## Protein composition of isolated rat spermatocytes (1 to 334 of 4346)

Spermatocytes are the germ cells that undergo meiosis in the seminiferous tubules. Here they were isolated from rat testis and lysed whole. Developing germ cells express several testis-specific paralogues of common enzymes and chaperones.

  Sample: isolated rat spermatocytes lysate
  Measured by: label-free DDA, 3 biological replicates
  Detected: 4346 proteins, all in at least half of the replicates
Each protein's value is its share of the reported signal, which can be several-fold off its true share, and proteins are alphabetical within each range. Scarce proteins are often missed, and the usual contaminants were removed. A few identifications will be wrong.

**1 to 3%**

| Gene | Protein name |
| --- | --- |
| Atp5f1a | ATP synthase F(1) complex subunit alpha, mitochondrial |
| Dync1h1 | Cytoplasmic dynein 1 heavy chain 1 |
| H4c2 | Histone H4 |
| Hsp90aa1 | Heat shock protein HSP 90-alpha |
| Hsp90b1 | Endoplasmin |
| Hspa2 | Heat shock-related 70 kDa protein 2 |
| Hspa4l | Heat shock 70 kDa protein 4L |
| Hspa5 | 78 kDa glucose-regulated protein |
| Pdia3 | Protein disulfide-isomerase |

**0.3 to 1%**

| Symbol | Name |
| --- | --- |
| Asrgl1 | Isoaspartyl peptidase/L-asparaginase |
| Atp5f1b | ATP synthase F(1) complex catalytic subunit beta, mitochondrial |
| Calr | Calreticulin |
| Cand1 | Cullin-associated NEDD8-dissociated protein 1 |
| Cct2 | T-complex protein 1 subunit beta |
| Cct3 | T-complex protein 1 subunit gamma |
| Cct7 | Chaperonin-containing TCP1 subunit 7 |
| Cct8 | Chaperonin subunit 8 (Theta) (Predicted), isoform CRA_a |
| Cltc | Clathrin heavy chain 1 |
| Crat | Carnitine O-acetyltransferase |
| Cs | Citrate synthase |
| Diablo | Diablo homolog (Drosophila) |
| Eef1g | Elongation factor 1-gamma |
| Eef2 | Elongation factor 2 |
| Fabp9 | Fatty acid-binding protein 9 |
| Hnrnpm | Heterogeneous nuclear ribonucleoprotein M |
| Hspa8 | Heat shock cognate 71 kDa protein |
| Hspa9 | Stress-70 protein, mitochondrial |
| Hyou1 | Hyou1 protein |
| Ipo5 | Importin 5 |
| Isyna1 | Inositol-3-phosphate synthase 1 |
| Ldhc | L-lactate dehydrogenase |
| Nasp | Nuclear autoantigenic sperm protein |
| Pebp1 | Phosphatidylethanolamine-binding protein 1 |
| Prdx1l1 | Peroxiredoxin-1 |
| Slc25a31 | Solute carrier family 25 member 31 |
| Slc2a3 | Solute carrier family 2 (Facilitated glucose transporter), member 3 |
| Sod1 | Superoxide dismutase |
| Spert | Spermatid-associated protein |
| Stip1 | Stress-induced-phosphoprotein 1 |
| Stmn1 | Stathmin |
| Sucla2 | Succinate-CoA ligase subunit beta |
| Tcp1 | T-complex protein 1 subunit alpha |
| Thop1 | Thimet oligopeptidase |
| Tkfc | Triokinase/FMN cyclase |
| Tpp2 | Tripeptidyl-peptidase 2 |
| Trap1 | Heat shock protein 75 kDa, mitochondrial |
| Tubb4b | Tubulin beta chain |
| Vdac2 | Non-selective voltage-gated ion channel VDAC2 |
| Ybx2 | Y box-binding protein 2 |
| Ywhae | 14-3-3 protein epsilon |
| Ywhaz | 14-3-3 protein zeta/delta |

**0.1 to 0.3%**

| Gene | Protein |
| --- | --- |
| Aco2 | Aconitate hydratase, mitochondrial |
| Acss2 | Acyl-CoA synthetase short-chain family member 2 |
| Acyp1 | Acylphosphatase |
| Ahcy | Adenosylhomocysteinase |
| Akr1a1 | Aldo-keto reductase family 1 member A1 |
| Akr1b1 | Aldo-keto reductase family 1 member B1 |
| Aldh2 | Aldehyde dehydrogenase, mitochondrial |
| Aldh9a1 | 4-trimethylaminobutyraldehyde dehydrogenase |
| Api5 | Api5 protein |
| Armt1 | Damage-control phosphatase ARMT1 |
| Atic | Bifunctional purine biosynthesis protein ATIC |
| Atp2a2 | Sarcoplasmic/endoplasmic reticulum calcium ATPase 2 |
| Atp5pb | ATP synthase peripheral stalk subunit b, mitochondrial |
| Atp5po | ATP synthase peripheral stalk subunit OSCP, mitochondrial |
| Canx | Calnexin |
| Cap1 | Adenylyl cyclase-associated protein 1 |
| Cct4 | T-complex protein 1 subunit delta |
| Cct5 | T-complex protein 1 subunit epsilon |
| Cct6a | Chaperonin containing Tcp1, subunit 6A (Zeta 1) |
| Cd2ap | CD2-associated protein |
| Cep72 | Centrosomal protein 72 |
| Cfap36 | Cilia- and flagella-associated protein 36 |
| Clgn | Calmegin |
| Copa | Coatomer subunit alpha |
| Cops2 | COP9 signalosome complex subunit 2 |
| COX2 | Cytochrome c oxidase subunit 2 |
| Cox4i1 | Cytochrome c oxidase subunit 4 isoform 1, mitochondrial |
| Cox5a | Cytochrome c oxidase subunit 5A, mitochondrial |
| Cox5b | Cytochrome c oxidase subunit 5B, mitochondrial |
| Cox6c2 | Cytochrome c oxidase subunit 6C-2 |
| Cpt2 | Carnitine O-palmitoyltransferase 2, mitochondrial |
| Cse1l | Chromosome segregation 1-like |
| Dars | Aspartyl-tRNA synthetase |
| Ddost | Dolichyl-diphosphooligosaccharide--protein glycosyltransferase 48 kDa subunit |
| Dlat | Dihydrolipoyllysine-residue acetyltransferase component of pyruvate dehydrogenase complex, mitochondrial |
| Dld | Dihydrolipoyl dehydrogenase, mitochondrial |
| Dnaaf1 | Dynein axonemal assembly factor 1 |
| Dnah12 | Dynein heavy chain 12, axonemal |
| Dnpep | Aspartyl aminopeptidase |
| Eef1a1 | Elongation factor 1-alpha 1 |
| Eef1d | Elongation factor 1-delta |
| Eno1 | Alpha-enolase |
| Eprs | Glutamyl-prolyl-tRNA synthetase |
| Fam213a | Redox-regulatory protein FAM213A |
| Gcn1l1 | GCN1 eIF2 alpha kinase activator-like 1 |
| Glrx3 | Glutaredoxin-3 |
| Gmps | GMP synthase [glutamine-hydrolyzing] |
| Gpx4 | Glutathione peroxidase |
| Gstm1 | Glutathione S-transferase Mu 1 |
| Gstm2 | Glutathione S-transferase |
| Gstm5 | Glutathione S-transferase Mu 5 |
| Gstm6 | Glutathione S-transferase |
| H1-6 | Histone H1t |
| H1-9 | Histone H1.9 |
| Hadha | Trifunctional enzyme subunit alpha, mitochondrial |
| Hadhb | Trifunctional enzyme subunit beta, mitochondrial |
| Hagh | Hydroxyacyl glutathione hydrolase |
| Hsd17b4 | Peroxisomal multifunctional enzyme type 2 |
| Hsp90ab1 | Heat shock protein HSP 90-beta |
| Hspa1l | Heat shock 70 kDa protein 1-like |
| Hspa4 | Heat shock 70 kDa protein 4 |
| Hspd1 | 60 kDa heat shock protein, mitochondrial |
| Hspe1 | 10 kDa heat shock protein, mitochondrial |
| Ift122 | Intraflagellar transport 122 |
| Immt | MICOS complex subunit MIC60 |
| Ipo4 | Importin 4 |
| Kars1 | Lysine--tRNA ligase |
| Kpnb1 | Importin subunit beta-1 |
| Ldha | L-lactate dehydrogenase |
| Ldhb | L-lactate dehydrogenase B chain |
| LOC100911422 | Nuclear migration protein nudC-like |
| LOC298795 | Similar to 14-3-3 protein sigma |
| Lrrc14 | Leucine-rich repeat-containing protein 14 |
| Lrrc46 | Leucine rich repeat containing 46, isoform CRA_a |
| Lztfl1 | Leucine zipper transcription factor-like protein 1 |
| Manf | Arginine-rich, mutated in early stage tumors (Predicted), isoform CRA_b |
| Mdh2 | Malate dehydrogenase, mitochondrial |
| Mesd | LRP chaperone MESD |
| Mtch2 | Mitochondrial carrier 2 |
| Ndufs1 | NADH-ubiquinone oxidoreductase 75 kDa subunit, mitochondrial |
| Nsfl1c | NSFL1 cofactor p47 |
| Oxct2a | Succinyl-CoA:3-ketoacid coenzyme A transferase 2A, mitochondrial |
| P4hb | Protein disulfide-isomerase |
| Pa2g4 | Proliferation-associated protein 2G4 |
| Pabpc1 | Polyadenylate-binding protein 1 |
| Park7 | Parkinson disease protein 7 homolog |
| Pbk | PDZ binding kinase |
| Pcm1 | Pericentriolar material 1 |
| Pdha2 | Pyruvate dehydrogenase E1 component subunit alpha, testis-specific form, mitochondrial |
| Pdia6 | Protein disulfide-isomerase A6 |
| Pdilt | Protein disulfide-isomerase-like protein of the testis |
| Pfn1 | Profilin-1 |
| Pgk2 | Phosphoglycerate kinase |
| Pgp | Glycerol-3-phosphate phosphatase |
| Phb2 | Prohibitin-2 |
| Piwil1 | Piwi like homolog 1 (Drosophila) (Predicted) |
| Ppia | Peptidyl-prolyl cis-trans isomerase A |
| Prdx4 | Peroxiredoxin-4 |
| Psma1 | Proteasome subunit alpha type-1 |
| Psma3 | Proteasome subunit alpha type-3 |
| Psmb5 | Proteasome subunit beta type |
| Psmd11 | 26S proteasome non-ATPase regulatory subunit 11 |
| Psmd2 | 26S proteasome non-ATPase regulatory subunit 2 |
| Psmd3 | Proteasome (Prosome, macropain) 26S subunit, non-ATPase, 3 |
| Ptpa | Serine/threonine-protein phosphatase 2A activator |
| Rab11b | Ras-related protein Rab-11B |
| Rdh11 | Retinol dehydrogenase 11 (All-trans/9-cis/11-cis) |
| RGD1565183 | Uncharacterized protein |
| Rnf40 | E3 ubiquitin-protein ligase BRE1B |
| Rnpep | Arginyl aminopeptidase (Aminopeptidase B) |
| Rpl13 | Large ribosomal subunit protein eL13 |
| Rpl13a | 60S ribosomal protein L13a |
| Rpl15 | Large ribosomal subunit protein eL15 |
| Rpl18 | 60S ribosomal protein L18 |
| Rpl4 | 60S ribosomal protein L4 |
| Rpl6-ps1 | 60S ribosomal protein L6 |
| Rpl7 | 60S ribosomal protein L7 |
| Rpl8 | Large ribosomal subunit protein uL2 |
| Rplp0 | Large ribosomal subunit protein uL10 |
| Rpn1 | Dolichyl-diphosphooligosaccharide--protein glycosyltransferase subunit 1 |
| Rps16 | Small ribosomal subunit protein uS9 |
| Rps9 | Small ribosomal subunit protein uS4 |
| Ruvbl2 | RuvB-like helicase |
| Sh3gl3 | Endophilin-A3 |
| Shcbp1l | SHC-binding and spindle-associated 1-like |
| Slc25a3 | Phosphate carrier protein, mitochondrial |
| Snx27 | Sorting nexin family member 27, isoform CRA_b |
| Sod2 | Superoxide dismutase [Mn], mitochondrial |
| Spata20 | Spermatogenesis-associated protein 20 |
| Srrm2 | Serine/arginine repetitive matrix 2 |
| St13 | Hsc70-interacting protein |
| Stk31 | Serine threonine kinase 31 |
| Suclg1 | Succinate--CoA ligase |
| Tbca | Tubulin-specific chaperone A |
| Tex101 | Testis expressed gene 101 |
| Tomm34 | Mitochondrial import receptor subunit TOM34 |
| Trim28 | Transcription intermediary factor 1-beta |
| Tsks | Testis-specific serine kinase substrate |
| Tsta3 | Tissue specific transplantation antigen P35B (Predicted), isoform CRA_a |
| Ttc21a | Tetratricopeptide repeat domain 21A |
| Tufm | Elongation factor Tu, mitochondrial |
| Txnrd3 | Thioredoxin reductase 3 |
| Ube2n | Ubiquitin-conjugating enzyme E2 N |
| Uqcrc2 | Cytochrome b-c1 complex subunit 2, mitochondrial |
| Vdac3 | Voltage-dependent anion-selective channel protein 3 |
| Vps13a | Vacuolar protein sorting 13A |
| Wdr54 | WD repeat domain 54 |
| Xpnpep1 | X-prolyl aminopeptidase (Aminopeptidase P) 1, soluble, isoform CRA_a |
| Xpo1 | Exportin-1 |

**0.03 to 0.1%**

| Gene name | Name |
| --- | --- |
| Aamdc | Adipogenesis-associated, Mth938 domain-containing |
| Ace | Angiotensin-converting enzyme |
| Acly | ATP-citrate synthase |
| Acot7 | Cytosolic acyl coenzyme A thioester hydrolase |
| Acsl3 | Fatty acid CoA ligase Acsl3 |
| Adam2 | A disintegrin and metalloprotease domain 2 |
| Ahcyl1 | S-adenosylhomocysteine hydrolase-like protein 1 |
| Ak2 | Adenylate kinase 2, mitochondrial |
| Akap3 | A kinase (PRKA) anchor protein 3 |
| Ap2b1 | AP-2 complex subunit beta |
| Arcn1 | Coatomer subunit delta |
| Atp5f1c | ATP synthase F(1) complex subunit gamma, mitochondrial |
| Atp5f1d | ATP synthase F(1) complex subunit delta, mitochondrial |
| Bag6 | Large proline-rich protein BAG6 |
| Btaf1 | B-TFIID TATA-box-binding protein-associated factor 1 |
| Cabs1 | Calcium-binding and spermatid-specific protein 1 |
| Ccnyl1 | Cyclin Y-like 1 |
| Cct6b | Chaperonin containing Tcp1, subunit 6B (Zeta 2) |
| Chtopl1 | Chromatin target of PRMT1-like 1 |
| Cisd1 | CDGSH iron-sulfur domain-containing protein 1 |
| Ckap5 | Cytoskeleton-associated protein 5 |
| Cops4 | COP9 signalosome complex subunit 4 |
| Creld2 | Protein disulfide isomerase Creld2 |
| Cul3 | Cullin-3 |
| Cyb5r3 | NADH-cytochrome b5 reductase 3 |
| Dctn1 | Dynactin subunit 1 |
| Dctn2 | Dynactin subunit 2 |
| Dnajc3 | DnaJ homolog subfamily C member 3 |
| Dpep3 | Dipeptidase 3 |
| Eef1b2 | Elongation factor 1-beta |
| Efl1 | Elongation factor-like GTPase 1 |
| Erlin2 | Erlin-2 |
| Erp29 | Endoplasmic reticulum resident protein 29 |
| Fasn | Fatty acid synthase |
| Fbp1 | Fructose-1,6-bisphosphatase 1 |
| Fkbp4 | Peptidyl-prolyl cis-trans isomerase FKBP4 |
| Fyco1 | FYVE and coiled-coil domain containing 1 (Predicted) |
| Fyttd1 | UAP56-interacting factor |
| Ganab | Alpha glucosidase 2 alpha neutral subunit (Predicted) |
| Gars1 | Glycine--tRNA ligase |
| Gbf1 | Golgi brefeldin A-resistant guanine nucleotide exchange factor 1 |
| Gk2 | Glucokinase activity, related sequence 2 |
| Gps1 | COP9 signalosome complex subunit 1 |
| Gsta4 | Glutathione S-transferase alpha 4 |
| Gstm3 | Glutathione S-transferase |
| Gykl1 | Glucokinase activity, related sequence 1 (Predicted) |
| H1-1 | Histone H1.1 |
| H2bc1 | Histone H2B type 1-A |
| Hibadh | 3-hydroxyisobutyrate dehydrogenase, mitochondrial |
| Idh3a | Isocitrate dehydrogenase |
| Irgc | Interferon-inducible GTPase 5 |
| Lamp1 | Lysosome-associated membrane glycoprotein 1 |
| Lap3 | Cytosol aminopeptidase |
| Lars | Leucyl-tRNA synthetase |
| Ldhal6b | L-lactate dehydrogenase |
| LOC100360726 | Crystallin beta-gamma domain containing 3 |
| LOC100360846 | Proteasome subunit beta type |
| LOC134480579 | Large ribosomal subunit protein eL21 |
| Mars | Methionyl-tRNA synthetase |
| Me2 | Malic enzyme |
| Mpi | Mannose-6-phosphate isomerase |
| Ndufa9 | NADH dehydrogenase [ubiquinone] 1 alpha subcomplex subunit 9, mitochondrial |
| Ndufv1 | NADH dehydrogenase (Ubiquinone) flavoprotein 1 |
| Nnt | Nicotinamide nucleotide transhydrogenase |
| Npepps | Aminopeptidase |
| Nrdc | Uncharacterized protein |
| Nup54 | Nuclear pore complex protein Nup54 |
| Pafah1b1 | Platelet-activating factor acetylhydrolase IB subunit alpha |
| Pdcd6ip | Programmed cell death 6-interacting protein |
| Pdhb | Pyruvate dehydrogenase E1 component subunit beta, mitochondrial |
| Pdhx | Dihydrolipoamide acetyltransferase component of pyruvate dehydrogenase complex |
| Pdia5 | Protein disulfide-isomerase A5 |
| Phpt1 | Phosphohistidine phosphatase 1 |
| Piwil2 | Piwi like homolog 2 (Drosophila) (Predicted) |
| Plec | Plectin |
| Ppm1b | Ppm1b protein |
| Psma4 | Proteasome subunit alpha type-4 |
| Psma5 | Proteasome subunit alpha type |
| Psmb1 | Proteasome subunit beta type-1 |
| Psmb2 | Proteasome subunit beta type-2 |
| Psmb4 | Proteasome subunit beta |
| Psmc1 | 26S proteasome regulatory subunit 4 |
| Psmc2 | 26S protease regulatory subunit 7 |
| Psmc4 | 26S proteasome regulatory subunit 6B |
| Psmc6 | Proteasome 26S subunit, ATPase 6 |
| Psmd1 | 26S proteasome non-ATPase regulatory subunit 1 |
| Psmd12 | Proteasome (Prosome, macropain) 26S subunit, non-ATPase, 12 |
| Psmd13 | 26S proteasome non-ATPase regulatory subunit 13 |
| Psmd7 | Proteasome (Prosome, macropain) 26S subunit, non-ATPase, 7 (Predicted) |
| Psmd8 | Proteasome 26S subunit, non-ATPase 8 |
| Qars1 | Glutamine--tRNA ligase |
| Ran | GTP-binding nuclear protein Ran |
| Rars1 | Arginine--tRNA ligase, cytoplasmic |
| RGD1564380 | CD177 antigen-like |
| Rif1 | Replication timing regulatory factor 1 |
| Rpl10a | Large ribosomal subunit protein uL1 |
| Rpl23a | Large ribosomal subunit protein uL23 |
| Rpl32 | Large ribosomal subunit protein eL32 |
| Rps18 | 40S ribosomal protein S18 |
| Rps19 | Small ribosomal subunit protein eS19 |
| Rps23 | Small ribosomal subunit protein uS12 |
| Rrbp1 | Ribosome-binding protein 1 |
| Samm50 | Sorting and assembly machinery component 50 homolog |
| Sar1a | Uncharacterized protein |
| Sdha | Succinate dehydrogenase [ubiquinone] flavoprotein subunit, mitochondrial |
| Sec22b | Vesicle-trafficking protein SEC22b |
| Sec31a | Protein transport protein Sec31A |
| Sh3d21 | SH3 domain-containing 21 |
| Spag4 | Sperm-associated antigen 4 protein |
| Sptbn1 | Spectrin beta chain |
| Srsf3 | RCG61099, isoform CRA_b |
| Stk33 | Serine/threonine kinase 33 |
| Stom | RCG45489, isoform CRA_a |
| Sycp3 | Synaptonemal complex protein 3 |
| Tcp11 | T-complex protein 11 homolog |
| Tdrd6 | Tudor domain-containing 6 |
| Tdrd7 | Tudor domain-containing protein 7 |
| Tfrc | Transferrin receptor protein 1 |
| Tktl2 | Transketolase-like 2 |
| Tomm70 | Mitochondrial import receptor subunit TOM70 |
| Trim36 | Tripartite motif-containing 36 |
| Uba2 | SUMO-activating enzyme subunit 2 |
| Ube2l3 | Ube2l3 protein |
| Ube2m | Ubiquitin-conjugating enzyme E2M |
| Uchl1 | Ubiquitin carboxyl-terminal hydrolase isozyme L1 |
| Uchl3 | Ubiquitin carboxyl-terminal hydrolase |
| Uqcrb | Cytochrome b-c1 complex subunit 7 |
| Uqcrfs1 | Cytochrome b-c1 complex subunit Rieske, mitochondrial |
| Usp5 | Ubiquitinyl hydrolase 1 |
| Usp7 | Ubiquitin carboxyl-terminal hydrolase 7 |
| Vars1 | Valine--tRNA ligase |
| Vcl | Vinculin |
| Wdr35 | WD repeat-containing protein 35 |
| Zadh2 | Zinc-binding alcohol dehydrogenase, domain-containing 2 |

The testis-specific chaperone Hspa2 heads the list, and germ-cell-specific isoforms such as lactate dehydrogenase C (Ldhc), the testis ADP/ATP translocase Slc25a31 and Fabp9 are also among the abundant proteins. Endoplasmic reticulum chaperones and the chaperonin CCT complex are prominent. Isolated spermatocyte fractions can carry some germ cells of neighbouring stages.